Pgs1 (CDP-diacylglycerol--glycerol-3-phosphate 3-phosphatidyltransferase, mitochondrial), Mus musculus

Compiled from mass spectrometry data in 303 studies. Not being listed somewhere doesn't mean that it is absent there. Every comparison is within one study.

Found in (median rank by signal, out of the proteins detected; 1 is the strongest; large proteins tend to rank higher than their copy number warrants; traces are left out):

* late 2-cell embryo	no. 160 of 5200 (2 studies, 120 to 200)
* late 1-cell embryo	no. 160 of 5200 (2 studies, 120 to 200)
* MII oocytes	no. 150 of 3800 (4 studies, 120 to 170)
* oocytes and preimplantation embryos	no. 150 of 2600 (1 study)
* 8-cell embryo	no. 160 of 1900 (4 studies, 150 to 190)
* germinal vesicle oocytes	no. 240 of 3800 (2 studies, 180 to 310)
* morula	no. 200 of 2400 (4 studies, 150 to 1000)
* metaphase II oocytes	no. 160 of 1600 (1 study)
* 4-cell embryo	no. 170 of 1700 (4 studies, 160 to 200)
* oocytes	no. 190 of 2000 (8 studies, middle half 170 to 400)
* 2-cell embryo	no. 180 of 1800 (2 studies, 180 to 190)
* full-grown oocytes	no. 250 of 3200 (2 studies, 170 to 340)
* 1-cell embryo	no. 200 of 2000 (2 studies, 170 to 230)
* blastocyst	no. 330 of 4200 (5 studies, 270 to 2400)
* brainstem	no. 500 of 3300 (1 study)
* mini-oocytes	no. 890 of 6000 (1 study)
* alveolar type 2 cells	no. 1100 of 3700 (1 study)
* naive CD4+ T cells	no. 1300 of 4500 (1 study)
* sperm	no. 1400 of 4200 (3 studies, 1100 to 1800)
* immortalized macrophages	no. 1500 of 4900 (1 study)
* Hepa 1-6 cells	no. 1900 of 7800 (1 study)
* hypothalamus	no. 1800 of 6300 (5 studies, 1600 to 3200)
* spinal cord	no. 1700 of 5300 (2 studies, 650 to 2700)
* colon (Mus musculus with Citrobacter rodentium)	no. 1600 of 4700 (1 study)
* primary myoblasts	no. 1900 of 6000 (1 study)
* C2C12 myotubes	no. 1900 of 5300 (2 studies, 1600 to 2200)
* type II pneumocytes	no. 1000 of 1600 (1 study)
* hippocampal neurons	no. 2300 of 7300 (2 studies, 1400 to 3200)
* nucleus accumbens	no. 2100 of 5400 (1 study)
* IMG microglial cells	no. 2500 of 7700 (2 studies, 2100 to 3000)
* lung	no. 2400 of 6500 (12 studies, middle half 1700 to 2700)
* thalamus	no. 2800 of 8800 (1 study)
* small intestine epithelium	no. 2200 of 4900 (1 study)
* B16-F10 cells	no. 2700 of 7400 (1 study)
* dorsal root ganglion	no. 2900 of 7900 (3 studies, 2400 to 3200)
* ventral tegmental area	no. 1800 of 3200 (1 study)
* gonadal white adipocytes	no. 2800 of 7600 (1 study)
* hepatoma cells	no. 3000 of 8600 (1 study)
* retina	no. 2900 of 7500 (2 studies, 1800 to 4000)
* Neuro-2a cells	no. 2900 of 7200 (2 studies, 1700 to 4100)
* NIH-3T3 cells	no. 2800 of 6800 (3 studies, 2500 to 4300)
* cerebral cortex	no. 2800 of 6500 (10 studies, middle half 2300 to 3400)
* brain endothelial cells	no. 3000 of 7200 (1 study)
* brain	no. 2800 of 6000 (26 studies, middle half 2200 to 3200)
* LLC cells	no. 2600 of 5500 (1 study)
* cultured microglia	no. 3000 of 7000 (1 study)
* primary neurons	no. 3500 of 9200 (1 study)
* kidney medullary cells	no. 2400 of 4200 (1 study)
* prefrontal cortex	no. 2900 of 6200 (3 studies, 2700 to 3100)
* mixed forebrain culture	no. 2100 of 3300 (1 study)
* liver-recruited macrophages	no. 2500 of 4600 (1 study)
* bEnd.3 cells	no. 2700 of 5300 (2 studies, 2400 to 3000)
* hippocampus	no. 2600 of 5000 (23 studies, middle half 2300 to 3000)
* cardiomyocytes	no. 2800 of 5800 (2 studies, 2100 to 3500)
* spinal cord macrophages	no. 3400 of 8400 (1 study)
* N9 microglia	no. 3000 of 6300 (1 study)
* dentate gyrus	no. 2600 of 4700 (1 study)
* fibroblasts	no. 3500 of 7900 (1 study)
* CD8+ T cells	no. 3200 of 6900 (5 studies, 2600 to 4500)
* cerebellum	no. 3100 of 6300 (6 studies, 2000 to 4000)
* lung fibroblasts	no. 3300 of 7100 (1 study)
* RAW264.7 cells	no. 3000 of 5700 (2 studies, 2100 to 3800)
* stomach	no. 3300 of 7100 (1 study)
* ovary	no. 3300 of 6900 (2 studies, 2900 to 3600)
* calvarial osteoblasts	no. 2800 of 4800 (1 study)
* cancer-associated fibroblasts	no. 3000 of 5500 (1 study)
* Y1 cells	no. 2300 of 3400 (1 study)
* heart	no. 2800 of 4900 (10 studies, middle half 2500 to 3000)
* Th2 cells	no. 3400 of 7200 (2 studies, 2200 to 4600)
* gastruloids	no. 2900 of 5000 (1 study)
* brown adipose tissue	no. 3300 of 6600 (2 studies, 2500 to 4100)
* ML-1 cells	no. 3400 of 7000 (1 study)
* bone marrow inflammatory monocytes	no. 3300 of 6700 (1 study)
* LM3 cells	no. 3100 of 5800 (1 study)
* proximal colon	no. 3200 of 5900 (1 study)
* lung adenocarcinoma cells	no. 3000 of 5500 (1 study)
* testis	no. 3800 of 8400 (3 studies, 2800 to 5000)
* J774A.1 cells	no. 3200 of 5900 (1 study)
* glomeruli	no. 4200 of 9700 (1 study)
* preosteoclasts	no. 3100 of 5600 (1 study)
* intestinal organoids	no. 3100 of 5300 (2 studies, 3000 to 3100)
* embryonic stem cells	no. 3500 of 6800 (7 studies, 1800 to 4500)
* T-cell blasts	no. 2700 of 4100 (1 study)
* NSC-34 cells	no. 3400 of 6300 (1 study)
* embryonic fibroblasts	no. 3500 of 6600 (14 studies, middle half 3000 to 4000)
* pericytes	no. 3000 of 5000 (1 study)
* gonadal adipose tissue	no. 3500 of 6400 (1 study)
* C2C12 cells	no. 3400 of 6100 (2 studies, 2900 to 3900)
* mIMCD-3 cells	no. 3100 of 5100 (2 studies, 3000 to 3200)
* podocytes	no. 3800 of 7400 (1 study)
* round spermatids	no. 3700 of 7000 (1 study)
* ileum	no. 3400 of 6100 (1 study)
* large intestine	no. 3700 of 7300 (1 study)
* small cell lung cancer cells	no. 3300 of 5700 (1 study)
* microglia	no. 3700 of 7000 (3 studies, 3400 to 4500)
* pancreatic islets	no. 4100 of 8400 (3 studies, 3500 to 4900)
* embryonic cerebral cortex	no. 3600 of 6200 (2 studies, 2800 to 4400)
* distal colon	no. 3500 of 6000 (1 study)
* striatum	no. 3400 of 5700 (7 studies, 2600 to 5200)
* colon epithelial cells	no. 3500 of 5800 (4 studies, 2400 to 3900)
* pancreatic cancer cells	no. 3900 of 7100 (1 study)
* kidney	no. 3500 of 5900 (7 studies, 3100 to 5000)
* left ventricle	no. 3200 of 4800 (3 studies, 3000 to 3400)
* cultured hippocampal neurons	no. 3100 of 4400 (1 study)
* cortical neurons	no. 4000 of 7300 (2 studies, 3800 to 4100)
* BV-2 cells	no. 3900 of 7100 (2 studies, 3800 to 4000)
* immortalized bone marrow-derived macrophages	no. 3300 of 5100 (1 study)
* soleus muscle	no. 3200 of 4800 (1 study)
* hepatocytes	no. 4100 of 7700 (2 studies, 4000 to 4200)
* cytotoxic T cells	no. 3900 of 6700 (4 studies, 3700 to 4100)
* bone marrow-derived macrophages	no. 3800 of 6400 (4 studies, 3500 to 4300)
* lung tumor	no. 3600 of 5500 (1 study)
* hematopoietic progenitor cells	no. 4000 of 6600 (1 study)
* right ventricle	no. 3400 of 4900 (1 study)
* subcutaneous white adipose tissue	no. 3800 of 6100 (3 studies, 3200 to 4500)
* MEF cells	no. 3500 of 5100 (1 study)
* peritoneal macrophages	no. 4200 of 6800 (1 study)
* kidney glomerulus	no. 4800 of 8800 (1 study)
* B16 cells	no. 3800 of 5600 (1 study)
* visceral adipose tissue	no. 4800 of 8700 (1 study)
* subcutaneous adipose tissue	no. 4800 of 8700 (1 study)
* Th17 cells	no. 4000 of 6000 (1 study)
* hippocampal graft (Homo sapiens with Mus musculus)	no. 4500 of 7600 (1 study)
* bone marrow	no. 4500 of 7600 (2 studies, 3100 to 5900)
* kidney tubules	no. 4000 of 6100 (2 studies, 3600 to 4400)
* liver	no. 4400 of 7300 (13 studies, middle half 3700 to 4900)
* spermatogonia	no. 4500 of 7300 (1 study)
* activated B cells	no. 4600 of 7800 (2 studies, 4400 to 4800)
* intestinal epithelial cells	no. 4500 of 7300 (1 study)
* mast cells	no. 4300 of 6600 (1 study)
* muscle stem cells	no. 4400 of 6900 (1 study)
* colon	no. 5100 of 8800 (3 studies, 4000 to 6200)
* liver sinusoidal endothelial cells	no. 4400 of 6500 (1 study)
* pancreas	no. 4700 of 7400 (2 studies, 4200 to 5200)
* adipose tissue	no. 4400 of 6500 (1 study)
* cortical astrocytes	no. 4400 of 6500 (1 study)
* MutuDC cells	no. 4400 of 6400 (1 study)
* colon epithelium (Mus musculus with Citrobacter rodentium)	no. 4400 of 6300 (1 study)
* thymus	no. 4900 of 7900 (2 studies, 4600 to 5200)
* sciatic nerve	no. 4700 of 7100 (2 studies, 4500 to 5000)
* spermatocytes	no. 4700 of 7000 (1 study)
* spleen	no. 5300 of 8300 (5 studies, 3500 to 6200)
* spinal cord stem cell cultures	no. 5200 of 7700 (1 study)
* T cells	no. 5100 of 7400 (1 study)
* blood progenitor cells	no. 5600 of 8300 (1 study)

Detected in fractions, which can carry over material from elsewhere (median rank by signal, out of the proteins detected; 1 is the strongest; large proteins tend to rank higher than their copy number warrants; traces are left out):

* small intestinal epithelial cells, membranes	no. 560 of 6400 (1 study)
* mesothelial cells, membranes	no. 840 of 6000 (1 study)
* lung, integral membranes	no. 610 of 2200 (1 study)
* heart, mitochondria	no. 780 of 3000 (1 study)
* lung, extracellular vesicles	no. 780 of 2600 (1 study)
* brain, membranes	no. 1100 of 3900 (1 study)
* bone marrow, membranes	no. 1900 of 8500 (1 study)

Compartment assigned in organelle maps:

* mitochondrion	cortical neurons

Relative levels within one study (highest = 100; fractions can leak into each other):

* lung 100, thymus 2, spleen 2
* 4-cell embryo 100, 8-cell embryo 94, MII oocytes 87, morula 83, down to blastocyst 47
* cultured microglia 100, BV-2 cells 52, microglia 28
* brain 100, lung 63, heart 34, bone marrow 32, down to liver 19
* dorsal spinal cord 100, dorsal root ganglion 89, sciatic nerve 22, paw skin 19
* fractions of 4T1 cells: motile vesicles 100, blebbisomes 51, 2800 g pellet 34, large extracellular vesicles 9, down to small extracellular vesicles 2

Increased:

* TLR9 ligand added vs none, in wild-type B cells stimulated with anti-IgM and anti-CD40 — splenic CD23+ B cells from mice, purified and stimulated in vitro — 1.5x (n=4)
* TLR9 ligand added vs none, in Rock1 knockout B cells stimulated with anti-IgM and anti-CD40 — splenic CD23+ B cells from mice, purified and stimulated in vitro — 1.4x (n=4)
* 4 weeks vs 1 week of age — brain of C57BL/6J mice — 1.6x (n=9)
* CD3/CD28 activation for 24 h vs non-stimulated, empty vector — primary CD4+ T cells from mice transduced with an empty vector — 1.9x (n=4)
* CD3/CD28 activation for 48 h vs non-stimulated, empty vector — primary CD4+ T cells from mice transduced with an empty vector — 2.9x (n=4)
* CD3/CD28 stimulation for 48 h vs not stimulated, Foxk1 knockout — CD8+ T cells from wild-type mice — 1.5x (n=4)
* CYLD-deficient vs wild-type, day 3 of reprogramming — mouse embryonic fibroblasts and early iPSC colonies during reprogramming with Yamanaka factors — 2x (n=3)
* CYLD-deficient vs wild-type, day 4 of reprogramming — mouse embryonic fibroblasts and early iPSC colonies during reprogramming with Yamanaka factors — 1.6x (n=3)
* epiblast-like stem cells (72 h) vs 2iL ground state — mouse E14Tg2a embryonic stem cells — quantified only in EpiLSC (n=3)
* 2iL to serum/LIF for 1 day vs 2iL — mouse E14Tg2a embryonic stem cells — quantified only in SL day 1 (n=3)
* 2iL to serum/LIF for 3 days vs 2iL — mouse E14Tg2a embryonic stem cells — quantified only in SL day 3 (n=3)
* day 4 neutrophils vs day 0 progenitors, control cells — neutrophils differentiated from mouse Hoxb8 cells for 4 days vs mouse Hoxb8 cell-derived progenitors, before differentiation — 1.6x (n=3)
* extracellular Kdo2-lipid A (1 ng/mL, 24 h) vs untreated — immortalized bone-marrow-derived macrophages from mice — 2.7x (n=3)
* wild-type Citrobacter rodentium infection vs uninfected — intestinal epithelial cells isolated from the colon of mice — 1.3x (n=2)
* liver-specific Lonp1 knockout vs wild type — liver of mice — 2.5x (n=3)
* hepatocyte-specific Atg7 knockout vs control — cytoplasmic fraction of livers from 3-month-old C57BL/6 mice — 3.3x
* hepatocyte Atg7 knockout with p62 S351A vs control — cytoplasmic fraction of livers from 3-month-old C57BL/6 mice — 3.1x
* IgE, IL-4 and IL-33 vs untreated — cultured primary mouse mast cells — 1.7x (n=4)
* osmotic stress (sucrose 450 mosm/L, 24 h) vs control medium, both mock transfected — mouse embryonic fibroblast (MEF) cells — 1.7x (n=5)
* osmotic stress (sucrose 450 mosm/L, 24 h) vs control medium, both Bpgm knockdown — mouse embryonic fibroblast (MEF) cells — 1.5x (n=5)
* APP NL-G-F knock-in vs wild type, 12 months old — CD11b-positive microglia isolated from cerebrum of mice — 1.6x (n=3)
* CpG vs mock — MutuDC dendritic cell line from mouse — 2x (n=3)
* cycloheximide vs control — mouse NIH/3T3 fibroblasts — 1.5x (n=4)
* postnatal day 5 vs day 2 — oocytes isolated from mouse ovaries — 6.2x (n=6)
* postnatal day 15 vs day 10 — oocytes isolated from mouse ovaries — 2.6x (n=6)
* zygotene vs leptotene spermatocytes — sorted male germ cells from mouse testis — 2.2x (n=3)
* cold (5 °C) vs thermoneutral (30 °C), 3 weeks — subcutaneous white adipose tissue of male C57BL/6J mice — 1.8x (n=5)
* NHWD870 (4 mg/kg, 3 weeks) vs untreated — testis of six-week-old male C57 mice — 1.4x (n=3)
* pathogenic Th2 (TSLP + anti-GITR) vs classical Th2 polarisation, in HDAC1 knockout cells — in vitro polarised CD4+ T cells from spleen and lymph nodes of mice — 1.5x (n=4)

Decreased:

* anti-CD40 (40 h) vs naive — B cells purified from lymph nodes of adult C57BL/6 mice — 2.2x (n=3)
* anti-CD40 + IL-4 (40 h) vs naive — B cells purified from lymph nodes of adult C57BL/6 mice — 1.7x (n=3)
* anti-IgM (40 h) vs naive — B cells purified from lymph nodes of adult C57BL/6 mice — 1.7x (n=3)
* anti-IgM + anti-CD40 + IL-4 (40 h) vs naive — B cells purified from lymph nodes of adult C57BL/6 mice — 1.8x (n=3)
* anti-IgM + IL-4 (40 h) vs naive — B cells purified from lymph nodes of adult C57BL/6 mice — 2.7x (n=3)
* blastocyst vs full-grown oocyte — blastocysts from C57BL/6J female x PWK/PhJ male mice, cultured in vitro from 8-cell embryos vs full-grown oocytes of C57BL/6J female mice — 4.4x (n=2)
* mTOR inhibitor (5 days) vs normal E4.5 — single pre-implantation mouse embryos — 2.4x (n=4)
* Usp30 knockout vs wild type, IL-2 maintained — in vitro activated cytotoxic T lymphocytes from mouse, maintained in IL-2 — 2x (n=4)
* Usp30 knockout vs wild type, both restimulated with anti-CD3 for 4.5 h — in vitro activated cytotoxic T lymphocytes from mouse, maintained in IL-2 — 1.9x (n=4)
* Usp30 knockout vs wild type, both restimulated with anti-CD3 for 4.5 h plus cycloheximide — in vitro activated cytotoxic T lymphocytes from mouse, maintained in IL-2 — 1.7x (n=4)
* 48 h vs 0 h — mouse embryonic stem cell-derived gastruloids — 1.6x (n=3)
* 72 h vs 0 h — mouse embryonic stem cell-derived gastruloids — 1.6x (n=3)
* 96 h vs 0 h — mouse embryonic stem cell-derived gastruloids — 1.5x (n=3)
* 120 h vs 0 h — mouse embryonic stem cell-derived gastruloids — 1.5x (n=3)
* LPS (6 h) vs untreated — immortalized mouse macrophages (wild type) — 1.5x (n=3)
* differentiated enterocyte-like state (Wnt inhibition with IWP-2) vs crypt-like state (Wnt stimulation with CHIR99021) — mini-gut organoids grown from mouse Lgr5+ intestinal stem cells in Matrigel — 1.8x (n=3)
* differentiated (Wnt inhibition, IWP-2) vs crypt-like (Wnt stimulation, CHIR99021) — mini-gut organoids grown in Matrigel from mouse Lgr5+ intestinal stem cells — 1.8x (n=3)
* 4F mini-oocytes (day 21) vs in vivo fully grown oocytes — oocyte-like cells (mini-oocytes) induced in culture from mouse embryonic stem cells vs fully grown oocytes collected from ovaries of mice — 7.7x (n=3)
* 8F mini-oocytes (day 21) vs in vivo fully grown oocytes — oocyte-like cells (mini-oocytes) induced in culture from mouse embryonic stem cells vs fully grown oocytes collected from ovaries of mice — 3.6x (n=3)

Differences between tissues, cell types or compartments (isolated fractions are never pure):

* MoVes vs small EVs — extracellular vesicles from mouse 4T1 breast cancer cells — 51x higher (n=3)
* MoVes vs large EVs — extracellular vesicles from mouse 4T1 breast cancer cells — 9.2x higher (n=3)
* lung vs liver, ZT7 — Mus musculus nuclear extract — 7.5x higher (n=3)
* lung vs liver, ZT10 — Mus musculus nuclear extract — 5x higher (n=3)